atg-18, Autophagy-related protein 18, Caenorhabditis elegans [O16466]

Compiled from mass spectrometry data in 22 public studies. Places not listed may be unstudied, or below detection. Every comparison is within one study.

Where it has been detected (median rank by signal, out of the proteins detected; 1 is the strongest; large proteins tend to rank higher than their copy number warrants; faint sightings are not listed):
  L4 larva  no. 1800 of 6000 (1 study)
  dauer larva  no. 1400 of 3100 (1 study)
  embryo  no. 1100 of 1900 (1 study)
  whole animal  no. 1700 of 4700 (4 studies, 1500 to 2400)
  whole organism  no. 2300 of 4800 (4 studies, 1700 to 3300)
  gravid adult  no. 2000 of 3400 (1 study)
  larva  no. 2200 of 3300 (1 study)
  whole body  no. 3000 of 5200 (6 studies, 2400 to 4200)
  young adult  no. 3600 of 5400 (1 study)

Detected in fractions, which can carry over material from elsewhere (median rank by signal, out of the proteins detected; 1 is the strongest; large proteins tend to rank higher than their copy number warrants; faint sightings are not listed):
  whole-animal lysate, insoluble fraction  no. 700 of 2700 (1 study)

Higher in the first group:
  day 6 vs day 0, wild type, in insoluble protein aggregates from Caenorhabditis elegans: 1.6x (n=3)
  day 15 vs day 1 of adulthood, wild type, in whole adult C. elegans worms: 2.1x (n=4)

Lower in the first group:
  L3 larvae (exiting dauer) vs dauer larvae, in whole daf-2(e1370) mutant Caenorhabditis elegans larvae: 4.5x (n=3)

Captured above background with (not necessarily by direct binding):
  ATG-18::GFP pull-down in wild-type vs N2 without GFP, in anti-GFP pull-downs from adult Caenorhabditis elegans: 120x (n=3)
  TurboID::NPP-14 pull-down vs TurboID::PIE-1 3'UTR control, in TurboID proximity-labelling pull-downs from adult Caenorhabditis elegans: 3.6x (n=3)